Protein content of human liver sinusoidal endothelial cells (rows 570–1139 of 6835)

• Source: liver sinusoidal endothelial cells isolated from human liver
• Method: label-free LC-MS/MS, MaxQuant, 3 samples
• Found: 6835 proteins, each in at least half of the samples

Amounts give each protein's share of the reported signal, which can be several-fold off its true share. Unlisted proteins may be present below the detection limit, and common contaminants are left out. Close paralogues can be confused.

| gene | accession | share (%) |
| --- | --- | --- |
| DNM1L | O00429 | 0.033 |
| ETF1 | P62495 | 0.033 |
| RPS21 | P63220 | 0.033 |
| LMAN1 | P49257 | 0.033 |
| SEC23A | Q15436 | 0.032 |
| MMRN1 | Q13201 | 0.032 |
| CTSB | P07858 | 0.032 |
| PSMC2 | P35998 | 0.032 |
| PPFIBP1 | Q86W92 | 0.032 |
| ERP44 | Q9BS26 | 0.032 |
| CAPZA1 | P52907 | 0.032 |
| YBX3 | P16989 | 0.032 |
| RPS24 | P62847 | 0.032 |
| RSL1D1 | O76021 | 0.032 |
| CHD4 | Q14839 | 0.031 |
| SERPINB9 | P50453 | 0.031 |
| NOMO1 | Q15155 | 0.031 |
| PNP | P00491 | 0.031 |
| SF3A1 | Q15459 | 0.031 |
| PAICS | P22234 | 0.031 |
| NOP58 | Q9Y2X3 | 0.031 |
| NSF | P46459 | 0.031 |
| EEF1B2 | P24534 | 0.031 |
| EIF5B | O60841 | 0.031 |
| PSMC6 | P62333 | 0.031 |
| PSMA5 | P28066 | 0.031 |
| HNRNPA0 | Q13151 | 0.031 |
| MYO6 | Q9UM54 | 0.031 |
| PEBP1 | P30086 | 0.031 |
| HLA-A | P04439 | 0.031 |
| ATP5PB | P24539 | 0.03 |
| HSD17B12 | Q53GQ0 | 0.03 |
| PRPF19 | Q9UMS4 | 0.03 |
| ANXA7 | P20073 | 0.03 |
| STRAP | Q9Y3F4 | 0.03 |
| SNRPB/SNRPN | P14678 | 0.03 |
| ACAT1 | P24752 | 0.03 |
| CD9 | P21926 | 0.03 |
| UQCRC1 | P31930 | 0.03 |
| TJP2 | Q9UDY2 | 0.03 |
| NPEPPS | P55786 | 0.03 |
| TMED2 | Q15363 | 0.03 |
| SHMT2 | P34897 | 0.03 |
| FKBP1A | P62942 | 0.03 |
| PDLIM5 | Q96HC4 | 0.03 |
| NASP | P49321 | 0.03 |
| CAT | P04040 | 0.03 |
| RPL35 | P42766 | 0.029 |
| LAMB1 | P07942 | 0.029 |
| DCTN2 | Q13561 | 0.029 |
| CAPZA2 | P47755 | 0.029 |
| PSMB4 | P28070 | 0.029 |
| SARS1 | P49591 | 0.029 |
| NCKAP1 | Q9Y2A7 | 0.029 |
| LETM1 | O95202 | 0.029 |
| HP1BP3 | Q5SSJ5 | 0.029 |
| SNRPD2 | P62316 | 0.029 |
| KPNA3 | O00505 | 0.029 |
| LSS | P48449 | 0.029 |
| ATP6V1A | P38606 | 0.029 |
| FH | P07954 | 0.029 |
| AKR1B1 | P15121 | 0.029 |
| EIF2S2 | P20042 | 0.029 |
| TRIM25 | Q14258 | 0.029 |
| CDC37 | Q16543 | 0.029 |
| USO1 | O60763 | 0.029 |
| NNT | Q13423 | 0.029 |
| TMEM109 | Q9BVC6 | 0.029 |
| RPL34 | P49207 | 0.029 |
| CYB5B | O43169 | 0.029 |
| PPP2CB | P62714 | 0.029 |
| MAPRE1 | Q15691 | 0.029 |
| RPS15 | P62841 | 0.029 |
| RTCB | Q9Y3I0 | 0.028 |
| EWSR1 | Q01844 | 0.028 |
| SDHA | P31040 | 0.028 |
| ATP6V0C | P27449 | 0.028 |
| MCM7 | P33993 | 0.028 |
| RANBP2 | P49792 | 0.028 |
| ATP5MG | O75964 | 0.028 |
| SFXN3 | Q9BWM7 | 0.028 |
| LASP1 | Q14847 | 0.028 |
| PTGES3 | Q15185 | 0.028 |
| NOP56 | O00567 | 0.028 |
| CAPRIN1 | Q14444 | 0.028 |
| CLTA | P09496 | 0.028 |
| RALY | Q9UKM9 | 0.028 |
| THRAP3 | Q9Y2W1 | 0.028 |
| SNRPD3 | P62318 | 0.028 |
| STOML2 | Q9UJZ1 | 0.028 |
| ENG | P17813 | 0.027 |
| EMC1 | Q8N766 | 0.027 |
| PSMA3 | P25788 | 0.027 |
| PRKAR1A | P10644 | 0.027 |
| FHL1 | Q13642 | 0.027 |
| DLD | P09622 | 0.027 |
| DDX46 | Q7L014 | 0.027 |
| PITRM1 | Q5JRX3 | 0.027 |
| SACM1L | Q9NTJ5 | 0.027 |
| SOD2 | P04179 | 0.027 |
| RER1 | O15258 | 0.027 |
| EIF3D | O15371 | 0.027 |
| SRPRA | P08240 | 0.027 |
| SLC25A13 | Q9UJS0 | 0.027 |
| FLOT1 | O75955 | 0.027 |
| FERMT2 | Q96AC1 | 0.027 |
| RAB2A | P61019 | 0.027 |
| RDX | P35241 | 0.027 |
| SCARB2 | Q14108 | 0.027 |
| SNRPD1 | P62314 | 0.027 |
| CSRP1 | P21291 | 0.027 |
| TJP1 | Q07157 | 0.027 |
| NSDHL | Q15738 | 0.027 |
| ATP2B4 | P23634 | 0.027 |
| EIF4H | Q15056 | 0.027 |
| SRSF7 | Q16629 | 0.027 |
| MYADM | Q96S97 | 0.027 |
| ERP29 | P30040 | 0.027 |
| ANP32A | P39687 | 0.027 |
| TMEM33 | P57088 | 0.026 |
| DLST | P36957 | 0.026 |
| PSMC3 | P17980 | 0.026 |
| ADH5 | P11766 | 0.026 |
| NCLN | Q969V3 | 0.026 |
| PSMA4 | P25789 | 0.026 |
| FAU | P62861 | 0.026 |
| HSD17B10 | Q99714 | 0.026 |
| HM13 | Q8TCT9 | 0.026 |
| LAP3 | P28838 | 0.026 |
| SRRM2 | Q9UQ35 | 0.026 |
| FTL | P02792 | 0.026 |
| PSMB1 | P20618 | 0.026 |
| BCLAF1 | Q9NYF8 | 0.026 |
| GSPT1 | P15170 | 0.026 |
| TRAP1 | Q12931 | 0.026 |
| PSMC1 | P62191 | 0.026 |
| TECR | Q9NZ01 | 0.026 |
| GTF2I | P78347 | 0.026 |
| PSME2 | Q9UL46 | 0.026 |
| SSR1 | P43307 | 0.026 |
| DKC1 | O60832 | 0.026 |
| ERLIN2 | O94905 | 0.026 |
| NUP205 | Q92621 | 0.026 |
| SWAP70 | Q9UH65 | 0.026 |
| PRDX2 | P32119 | 0.025 |
| CRIP2 | P52943 | 0.025 |
| PABPC4 | Q13310 | 0.025 |
| FKBP4 | Q02790 | 0.025 |
| TM9SF3 | Q9HD45 | 0.025 |
| IPO9 | Q96P70 | 0.025 |
| GART | P22102 | 0.025 |
| NDUFA9 | Q16795 | 0.025 |
| KDELR2 | P33947 | 0.025 |
| VASP | P50552 | 0.025 |
| CD63 | P08962 | 0.025 |
| BSG | P35613 | 0.025 |
| DYNC1I2 | Q13409 | 0.025 |
| RELA | Q04206 | 0.025 |
| CKAP5 | Q14008 | 0.025 |
| KLC1 | Q07866 | 0.025 |
| SRSF3 | P84103 | 0.025 |
| SSRP1 | Q08945 | 0.025 |
| RTRAF | Q9Y224 | 0.025 |
| ABCE1 | P61221 | 0.025 |
| EIF4G2 | P78344 | 0.025 |
| PAFAH1B1 | P43034 | 0.025 |
| ACACA | Q13085 | 0.025 |
| SCP2 | P22307 | 0.025 |
| NDUFS1 | P28331 | 0.025 |
| CPT1A | P50416 | 0.024 |
| CD59 | P13987 | 0.024 |
| UBE2I | P63279 | 0.024 |
| ARPC5 | O15511 | 0.024 |
| PSMC4 | P43686 | 0.024 |
| UBE2N | P61088 | 0.024 |
| SLC25A11 | Q02978 | 0.024 |
| RAI14 | Q9P0K7 | 0.024 |
| SEC13 | P55735 | 0.024 |
| UACA | Q9BZF9 | 0.024 |
| IDH1 | O75874 | 0.024 |
| GNB2 | P62879 | 0.024 |
| GFPT1 | Q06210 | 0.024 |
| OAT | P04181 | 0.024 |
| ARHGAP1 | Q07960 | 0.024 |
| PALD1 | Q9ULE6 | 0.024 |
| SUPT16H | Q9Y5B9 | 0.024 |
| RLIG1 | Q8N999 | 0.024 |
| FBL | P22087 | 0.024 |
| AP3D1 | O14617 | 0.024 |
| ATP5MF | P56134 | 0.023 |
| DDX6 | P26196 | 0.023 |
| COL4A1 | P02462 | 0.023 |
| CCAR2 | Q8N163 | 0.023 |
| PDIA5 | Q14554 | 0.023 |
| PPM1F | P49593 | 0.023 |
| AP3B1 | O00203 | 0.023 |
| ARHGDIB | P52566 | 0.023 |
| ANXA11 | P50995 | 0.023 |
| PSME3 | P61289 | 0.023 |
| ATP1B3 | P54709 | 0.023 |
| CORO1B | Q9BR76 | 0.023 |
| NAPA | P54920 | 0.023 |
| NIBAN2 | Q96TA1 | 0.023 |
| STT3B | Q8TCJ2 | 0.023 |
| CDC42 | P60953 | 0.023 |
| MCM5 | P33992 | 0.023 |
| AK2 | P54819 | 0.023 |
| ADAR | P55265 | 0.023 |
| ANP32B | Q92688 | 0.023 |
| PLOD2 | O00469 | 0.023 |
| ETFA | P13804 | 0.023 |
| ANXA4 | P09525 | 0.023 |
| GLS | O94925 | 0.023 |
| HEXB | P07686 | 0.023 |
| DNAJB11 | Q9UBS4 | 0.023 |
| STRBP | Q96SI9 | 0.023 |
| DHCR24 | Q15392 | 0.023 |
| PSMB2 | P49721 | 0.022 |
| MAP4K4 | O95819 | 0.022 |
| ERO1A | Q96HE7 | 0.022 |
| ACE | P12821 | 0.022 |
| TICAM2/TMED7 | Q86XR7 | 0.022 |
| HMGB2 | P26583 | 0.022 |
| TWF2 | Q6IBS0 | 0.022 |
| PYGL | P06737 | 0.022 |
| ATP5PD | O75947 | 0.022 |
| EIF3I | Q13347 | 0.022 |
| PARVA | Q9NVD7 | 0.022 |
| TCIRG1 | Q13488 | 0.022 |
| AP1G1 | O43747 | 0.022 |
| ACAA2 | P42765 | 0.022 |
| GBF1 | Q92538 | 0.022 |
| FARSB | Q9NSD9 | 0.022 |
| PSMD7 | P51665 | 0.022 |
| FDPS | P14324 | 0.022 |
| MYH14 | Q7Z406 | 0.022 |
| SLC25A24 | Q6NUK1 | 0.022 |
| REEP5 | Q00765 | 0.022 |
| ILK | Q13418 | 0.022 |
| ALDH9A1 | P49189 | 0.022 |
| UBQLN1 | Q9UMX0 | 0.022 |
| SERPINE1 | P05121 | 0.021 |
| PHGDH | O43175 | 0.021 |
| TRAM1 | Q15629 | 0.021 |
| P4HA2 | O15460 | 0.021 |
| PDHA1 | P08559 | 0.021 |
| RBBP7 | Q16576 | 0.021 |
| SSBP1 | Q04837 | 0.021 |
| ECHS1 | P30084 | 0.021 |
| TMEM43 | Q9BTV4 | 0.021 |
| DNAJC13 | O75165 | 0.021 |
| SEC24C | P53992 | 0.021 |
| SPARC | P09486 | 0.021 |
| MBOAT7 | Q96N66 | 0.021 |
| NAP1L4 | Q99733 | 0.021 |
| TM9SF2 | Q99805 | 0.021 |
| BUB3 | O43684 | 0.021 |
| CACYBP | Q9HB71 | 0.021 |
| IGF2R | P11717 | 0.021 |
| TSN | Q15631 | 0.021 |
| RAB10 | P61026 | 0.021 |
| NNMT | P40261 | 0.021 |
| HDGF | P51858 | 0.021 |
| SLC27A3 | Q5K4L6 | 0.021 |
| U2AF1 | Q01081 | 0.021 |
| OLA1 | Q9NTK5 | 0.021 |
| TMEM214 | Q6NUQ4 | 0.021 |
| MAOA | P21397 | 0.021 |
| MCM2 | P49736 | 0.021 |
| KPNA1 | P52294 | 0.021 |
| CLPTM1 | O96005 | 0.021 |
| RANGAP1 | P46060 | 0.021 |
| NUP98 | P52948 | 0.021 |
| AP2A2 | O94973 | 0.021 |
| AP2S1 | P53680 | 0.021 |
| SRSF10 | O75494 | 0.021 |
| MAGOHB/MAGOH | Q96A72 | 0.021 |
| PDCD11 | Q14690 | 0.021 |
| UTRN | P46939 | 0.021 |
| ACAT2 | Q9BWD1 | 0.021 |
| DECR1 | Q16698 | 0.02 |
| TARDBP | Q13148 | 0.02 |
| PUF60 | Q9UHX1 | 0.02 |
| NDUFS3 | O75489 | 0.02 |
| SNRPA | P09012 | 0.02 |
| EIF3M | Q7L2H7 | 0.02 |
| MIF | P14174 | 0.02 |
| DOCK9 | Q9BZ29 | 0.02 |
| NUP93 | Q8N1F7 | 0.02 |
| ECH1 | Q13011 | 0.02 |
| SLC3A2 | P08195 | 0.02 |
| CPNE1 | Q99829 | 0.02 |
| TMX1 | Q9H3N1 | 0.02 |
| RTN3 | O95197 | 0.02 |
| PCYOX1 | Q9UHG3 | 0.02 |
| RALB | P11234 | 0.02 |
| HMOX1 | P09601 | 0.02 |
| PELP1 | Q8IZL8 | 0.02 |
| LONP1 | P36776 | 0.02 |
| DEK | P35659 | 0.02 |
| FLII | Q13045 | 0.02 |
| MCM6 | Q14566 | 0.02 |
| RNPEP | Q9H4A4 | 0.02 |
| SOD1 | P00441 | 0.02 |
| ADAM10 | O14672 | 0.02 |
| ADD1 | P35611 | 0.02 |
| PFKM | P08237 | 0.02 |
| NUCB1 | Q02818 | 0.02 |
| CNN2 | Q99439 | 0.019 |
| PON2 | Q15165 | 0.019 |
| LTA4H | P09960 | 0.019 |
| NAA15 | Q9BXJ9 | 0.019 |
| SLC44A2 | Q8IWA5 | 0.019 |
| H1-2 | P16403 | 0.019 |
| DNAJA1 | P31689 | 0.019 |
| EPB41L2 | O43491 | 0.019 |
| ATP5ME | P56385 | 0.019 |
| LIMA1 | Q9UHB6 | 0.019 |
| MYDGF | Q969H8 | 0.019 |
| S100A13 | Q99584 | 0.019 |
| POLR2B | P30876 | 0.019 |
| EIF3F | O00303 | 0.019 |
| TMX3 | Q96JJ7 | 0.019 |
| BAG6 | P46379 | 0.019 |
| RPLP1 | P05386 | 0.019 |
| NUP155 | O75694 | 0.019 |
| TMOD3 | Q9NYL9 | 0.019 |
| SF1 | Q15637 | 0.019 |
| PSMB7 | Q99436 | 0.019 |
| ERH | P84090 | 0.019 |
| RPL38 | P63173 | 0.019 |
| CAV2 | P51636 | 0.019 |
| GIMAP5 | Q96F15 | 0.019 |
| PPA1 | Q15181 | 0.019 |
| SQOR | Q9Y6N5 | 0.019 |
| SRP72 | O76094 | 0.019 |
| PSMD5 | Q16401 | 0.019 |
| RRP12 | Q5JTH9 | 0.019 |
| VAPB | O95292 | 0.019 |
| DPM3 | Q9P2X0 | 0.019 |
| CDC42BPB | Q9Y5S2 | 0.019 |
| VPS29 | Q9UBQ0 | 0.019 |
| GSR | P00390 | 0.018 |
| ALDH7A1 | P49419 | 0.018 |
| ACIN1 | Q9UKV3 | 0.018 |
| EIF6 | P56537 | 0.018 |
| IARS2 | Q9NSE4 | 0.018 |
| RRAS | P10301 | 0.018 |
| COL1A1 | P02452 | 0.018 |
| CHCHD3 | Q9NX63 | 0.018 |
| SAMM50 | Q9Y512 | 0.018 |
| FXR1 | P51114 | 0.018 |
| UQCRFS1/UQCRFS1P1 | P47985 | 0.018 |
| TPP2 | P29144 | 0.018 |
| PALM2AKAP2 | Q9Y2D5 | 0.018 |
| HNRNPUL1 | Q9BUJ2 | 0.018 |
| FMC1/LUC7L2 | Q96HJ9 | 0.018 |
| NDUFS2 | O75306 | 0.018 |
| NOS3 | P29474 | 0.018 |
| NAT10 | Q9H0A0 | 0.018 |
| XRN2 | Q9H0D6 | 0.018 |
| GNA11 | P29992 | 0.018 |
| SMC3 | Q9UQE7 | 0.018 |
| PGLS | O95336 | 0.018 |
| ECE1 | P42892 | 0.018 |
| MT-CYB | P00156 | 0.018 |
| PRMT5 | O14744 | 0.018 |
| SNRPA1 | P09661 | 0.018 |
| THBS1 | P07996 | 0.018 |
| NDUFV1 | P49821 | 0.018 |
| PGM2 | Q96G03 | 0.018 |
| SMARCA5 | O60264 | 0.018 |
| ALDH16A1 | Q8IZ83 | 0.018 |
| CLINT1 | Q14677 | 0.018 |
| FKBP3 | Q00688 | 0.018 |
| CSTB | P04080 | 0.018 |
| MTHFD1L | Q6UB35 | 0.018 |
| AP1B1 | Q10567 | 0.018 |
| DOCK6 | Q96HP0 | 0.018 |
| GLRX3 | O76003 | 0.018 |
| VPS13C | Q709C8 | 0.018 |
| MAT2A | P31153 | 0.018 |
| HPCAL1/HPCA | P37235 | 0.018 |
| PRRC2C | Q9Y520 | 0.018 |
| PLIN3 | O60664 | 0.018 |
| USP14 | P54578 | 0.018 |
| GBA1 | P04062 | 0.017 |
| SFN | P31947 | 0.017 |
| FADS2 | O95864 | 0.017 |
| CD151 | P48509 | 0.017 |
| PC | P11498 | 0.017 |
| PPP2R2A | P63151 | 0.017 |
| IPO4 | Q8TEX9 | 0.017 |
| BAG3 | O95817 | 0.017 |
| PRKAR2A | P13861 | 0.017 |
| SRRT | Q9BXP5 | 0.017 |
| DYNC1LI1 | Q9Y6G9 | 0.017 |
| BAX | Q07812 | 0.017 |
| CTBP1 | Q13363 | 0.017 |
| TFG | Q92734 | 0.017 |
| CLDN5 | O00501 | 0.017 |
| C1QBP | Q07021 | 0.017 |
| EIF5 | P55010 | 0.017 |
| NUDT21 | O43809 | 0.017 |
| MGST3 | O14880 | 0.017 |
| ARRB1 | P49407 | 0.017 |
| PLP2 | Q04941 | 0.017 |
| RAB32 | Q13637 | 0.017 |
| GOLGB1 | Q14789 | 0.017 |
| H2AZ1/H2AZ2 | P0C0S5 | 0.017 |
| MTDH | Q86UE4 | 0.017 |
| SF3A3 | Q12874 | 0.017 |
| FKBP9 | O95302 | 0.017 |
| CNOT1 | A5YKK6 | 0.017 |
| SURF4 | O15260 | 0.017 |
| ASCC3 | Q8N3C0 | 0.017 |
| PNN | Q9H307 | 0.017 |
| FEN1 | P39748 | 0.017 |
| PTPN1 | P18031 | 0.017 |
| COMT | P21964 | 0.017 |
| WFS1 | O76024 | 0.017 |
| NOP2 | P46087 | 0.017 |
| TRA2B | P62995 | 0.017 |
| SMC1A | Q14683 | 0.017 |
| ESD | P10768 | 0.017 |
| SLK | Q9H2G2 | 0.017 |
| HARS1 | P12081 | 0.017 |
| SUCLG2 | Q96I99 | 0.017 |
| POR | P16435 | 0.017 |
| SMC4 | Q9NTJ3 | 0.017 |
| CCDC47 | Q96A33 | 0.017 |
| SEC63 | Q9UGP8 | 0.017 |
| GBE1 | Q04446 | 0.016 |
| NUCB2 | P80303 | 0.016 |
| HMGCS1 | Q01581 | 0.016 |
| PFAS | O15067 | 0.016 |
| SFXN1 | Q9H9B4 | 0.016 |
| CAST | P20810 | 0.016 |
| XPOT | O43592 | 0.016 |
| SNX1 | Q13596 | 0.016 |
| BANF1 | O75531 | 0.016 |
| DSP | P15924 | 0.016 |
| RPL37A | P61513 | 0.016 |
| COX5A | P20674 | 0.016 |
| PGRMC2 | O15173 | 0.016 |
| SSR3 | Q9UNL2 | 0.016 |
| CTSA | P10619 | 0.016 |
| DNAJB4 | Q9UDY4 | 0.016 |
| SUB1 | P53999 | 0.016 |
| LPP | Q93052 | 0.016 |
| DDX39A | O00148 | 0.016 |
| CLTB | P09497 | 0.016 |
| PSMD8 | P48556 | 0.016 |
| STAT1 | P42224 | 0.016 |
| GTPBP4 | Q9BZE4 | 0.016 |
| LRRC47 | Q8N1G4 | 0.016 |
| APOL2 | J3KQL8 | 0.016 |
| NAGK | Q9UJ70 | 0.016 |
| STAT3 | P40763 | 0.016 |
| GPD2 | P43304 | 0.016 |
| PAK2 | Q13177 | 0.016 |
| MT-CO1 | P00395 | 0.016 |
| ERGIC1 | Q969X5 | 0.016 |
| SQSTM1 | Q13501 | 0.016 |
| EIF3K | Q9UBQ5 | 0.016 |
| RPL36AL/RPL36A | Q969Q0 | 0.016 |
| SUN2 | Q9UH99 | 0.016 |
| SRP14 | P37108 | 0.016 |
| RAB13 | P51153 | 0.016 |
| ST13/ST13P5/ST13P4 | P50502 | 0.016 |
| SCFD1 | Q8WVM8 | 0.016 |
| USP7 | Q93009 | 0.016 |
| ITGA6 | P23229 | 0.016 |
| UFL1 | O94874 | 0.016 |
| SUCLG1 | P53597 | 0.016 |
| ITPR3 | Q14573 | 0.016 |
| VPS26A | O75436 | 0.016 |
| NCBP1 | Q09161 | 0.016 |
| TXNL1 | O43396 | 0.016 |
| ACOT7 | O00154 | 0.015 |
| LMF2 | Q9BU23 | 0.015 |
| TST | Q16762 | 0.015 |
| SKP1 | P63208 | 0.015 |
| TBCD | Q9BTW9 | 0.015 |
| COX5B | P10606 | 0.015 |
| BZW2 | Q9Y6E2 | 0.015 |
| UNC45A | Q9H3U1 | 0.015 |
| PRRC1 | Q96M27 | 0.015 |
| BTF3 | P20290 | 0.015 |
| CPSF6 | Q16630 | 0.015 |
| NAP1L1 | P55209 | 0.015 |
| DHCR7 | Q9UBM7 | 0.015 |
| MAGT1 | Q9H0U3 | 0.015 |
| H6PD | O95479 | 0.015 |
| CNP | P09543 | 0.015 |
| OTUB1 | Q96FW1 | 0.015 |
| DIAPH1 | O60610 | 0.015 |
| RBM39 | Q14498 | 0.015 |
| APP | P05067 | 0.015 |
| MARCKSL1 | P49006 | 0.015 |
| PRXL2A | Q9BRX8 | 0.015 |
| MMS19 | Q96T76 | 0.015 |
| ZC3HAV1 | Q7Z2W4 | 0.015 |
| CD44 | P16070 | 0.015 |
| SRSF9 | Q13242 | 0.015 |
| SH3GL1 | Q99961 | 0.015 |
| SRI | P30626 | 0.015 |
| PSMD4 | P55036 | 0.015 |
| INF2 | Q27J81 | 0.015 |
| PLXND1 | Q9Y4D7 | 0.015 |
| LARP1 | Q6PKG0 | 0.015 |
| EDF1 | O60869 | 0.015 |
| IDE | P14735 | 0.015 |
| SH3BGRL3 | Q9H299 | 0.015 |
| NDUFA13 | Q9P0J0 | 0.015 |
| DBNL | Q9UJU6 | 0.015 |
| GPS1 | Q13098 | 0.015 |
| ITGA3 | P26006 | 0.015 |
| SNX3 | O60493 | 0.015 |
| AHSA1 | O95433 | 0.015 |
| DYNC1LI2 | O43237 | 0.015 |
| CARM1 | Q86X55 | 0.015 |
| SLC39A7 | Q92504 | 0.015 |
| USP5 | P45974 | 0.015 |
| TNKS1BP1 | Q9C0C2 | 0.015 |
| RAB1B | Q9H0U4 | 0.015 |
| ADD3 | Q9UEY8 | 0.014 |
| NECAP2 | Q9NVZ3 | 0.014 |
| SAMHD1 | Q9Y3Z3 | 0.014 |
| HINT1 | P49773 | 0.014 |
| TXLNA | P40222 | 0.014 |
| SRSF6 | Q13247 | 0.014 |
| COX8A | P10176 | 0.014 |
| GIMAP8 | Q8ND71 | 0.014 |
| EEF1E1 | O43324 | 0.014 |
| SHANK3 | Q9BYB0 | 0.014 |
| ATP6V1B2 | P21281 | 0.014 |
| OXA1L | Q15070 | 0.014 |
| PABPN1 | Q86U42 | 0.014 |
| GFPT2 | O94808 | 0.014 |
| EIF4E | P06730 | 0.014 |
| SPAG9 | O60271 | 0.014 |
| BASP1 | P80723 | 0.014 |
| CTSC | P53634 | 0.014 |
| COL6A2 | P12110 | 0.014 |
| UBA2 | Q9UBT2 | 0.014 |
| P4HA1 | P13674 | 0.014 |
| AIFM1 | O95831 | 0.014 |
| EIF3J | O75822 | 0.014 |
| ME2 | P23368 | 0.014 |
| ROCK2 | O75116 | 0.014 |
| S100A16 | Q96FQ6 | 0.014 |
| QKI | Q96PU8 | 0.014 |
| SNRK | Q9NRH2 | 0.014 |
| SUMO2/SUMO3/SUMO4 | P61956 | 0.014 |
| AKR1A1 | P14550 | 0.014 |
| TUBA1C | Q9BQE3 | 0.014 |
| SEC11A | P67812 | 0.014 |
| DPM1 | O60762 | 0.014 |
| COX6C | P09669 | 0.014 |
| RANBP1 | P43487 | 0.014 |
| MAP1S | Q66K74 | 0.014 |
| CLPB | Q9H078 | 0.014 |
| DDX19A | Q9NUU7 | 0.014 |
| PSMB3 | P49720 | 0.014 |
| TAGLN | Q01995 | 0.014 |
| TMED5 | Q9Y3A6 | 0.014 |
| HCLS1 | P14317 | 0.014 |
| LRRFIP1 | Q32MZ4 | 0.014 |
| ACSL4 | O60488 | 0.014 |